**Zinc transporter ZIP12 (Slc39a12) in Mus musculus [Q5FWH7]**

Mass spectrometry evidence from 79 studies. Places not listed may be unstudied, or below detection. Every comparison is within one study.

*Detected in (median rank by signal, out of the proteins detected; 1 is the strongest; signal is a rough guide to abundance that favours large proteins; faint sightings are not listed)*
- cortex; rank 1400 of 6700 (1 study)
- thalamus; rank 1800 of 8800 (1 study)
- brain endothelial cells; rank 1800 of 4300 (1 study)
- hippocampal CA pyramidal cell layer; rank 1900 of 3800 (1 study)
- hypothalamus; rank 2800 of 6300 (5 studies, 1700 to 3300)
- cerebral cortex; rank 2900 of 6500 (8 studies, middle half 2500 to 3200)
- cerebellum; rank 2900 of 6500 (4 studies, 2500 to 3300)
- prefrontal cortex; rank 2900 of 6200 (3 studies, 2100 to 3400)
- striatum; rank 3400 of 7800 (3 studies, 3000 to 3500)
- brain; rank 3000 of 6000 (24 studies, middle half 2600 to 3500)
- hippocampus; rank 3100 of 5500 (19 studies, middle half 2200 to 3400)
- astrocytes; rank 3600 of 6200 (1 study)
- forebrain; rank 4100 of 7600 (1 study)
- nucleus accumbens; rank 3700 of 5400 (1 study)
- cortical astrocytes; rank 4200 of 6500 (1 study)
- hippocampal neurons; rank 4600 of 7300 (2 studies, 4300 to 5000)
- kidney; rank 6500 of 11000 (1 study)
- liver; rank 6700 of 11000 (1 study)

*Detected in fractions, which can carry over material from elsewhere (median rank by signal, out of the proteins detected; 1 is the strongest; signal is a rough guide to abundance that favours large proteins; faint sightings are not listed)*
- brain, extracellular vesicles; rank 660 of 3700 (1 study)
- brain, membranes; rank 1100 of 4300 (2 studies, 1000 to 1100)
- brain and spinal cord, myelin; rank 1100 of 4400 (1 study)

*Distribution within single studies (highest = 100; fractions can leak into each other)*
- brain 100, liver 5, kidney 4
- brain 100, kidney 19, liver 17
- dorsal spinal cord 100

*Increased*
- 4 weeks vs 1 week of age, in brain of C57BL/6J mice: 4.7× (n=9)

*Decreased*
- CMTR1 conditional knockout (Emx1-Cre) vs wild type, in hippocampus of 10-week-old male mice: 1.5× (n=4)

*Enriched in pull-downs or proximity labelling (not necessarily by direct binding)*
- astrocyte TurboID pull-down vs tdTomato control pull-down, both PBS-injected, in streptavidin pull-downs of biotinylated proteins from cortex of adult mice with astrocyte-specific AAV expression: 7× (n=3)
- astrocyte TurboID pull-down vs tdTomato control pull-down, both LPS-injected, in streptavidin pull-downs of biotinylated proteins from cortex of adult mice with astrocyte-specific AAV expression: 7.7× (n=3)
- astrocyte TurboID endfoot pull-down vs tdTomato control pull-down, both LPS-injected, in streptavidin pull-downs of biotinylated proteins from isolated cortical blood vessels of adult mice with astrocyte-specific AAV expression: quantified only in TurboID LPS (n=3)
- anti-IgLON5 antibody-induced IgLON5 cluster proximity labeling vs control IgG labeling, in primary hippocampal neurons from wild-type neonatal mice cultured to DIV12, biotinylated by antibody-guided proximity labeling: 3.1× (n=4)

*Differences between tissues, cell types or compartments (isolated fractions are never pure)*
- isolated brain endothelial cells vs full brain tissue, in Mus musculus: 3.7× lower (n=4)
- dorsal spinal cord vs dorsal root ganglia, in Mus musculus: quantified only in Spinal cord (n=6)
- kidney vs brain, in Mus musculus: 24× lower (n=2)
- kidney vs brain, in Mus musculus: 5.4× lower (n=2)
- liver vs brain, in Mus musculus: 21× lower (n=2)
- liver vs brain, in Mus musculus: 5.9× lower (n=2)

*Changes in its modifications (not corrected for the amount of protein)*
- S503 phosphorylation (Q5FWH7): TrkC D240A;D242A knock-in vs wild type, in hippocampus of 4-week-old mice: 1.4× higher (n=4)
- S505 phosphorylation (Q5FWH7): TrkC D240A;D242A knock-in vs wild type, in cortex of 4-6 week-old mice: 1.7× higher (n=4)